**Gpalpp1, GPALPP motifs-containing protein 1, Rattus norvegicus**

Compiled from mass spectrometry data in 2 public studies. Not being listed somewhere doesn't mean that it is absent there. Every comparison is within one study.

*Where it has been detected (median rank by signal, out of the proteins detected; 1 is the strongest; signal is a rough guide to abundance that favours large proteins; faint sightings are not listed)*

* heart primordium: rank 3600 of 7200 (1 study)
* PC12 cells: rank 2700 of 3900 (1 study)
* primitive heart tube: rank 4600 of 7100 (1 study)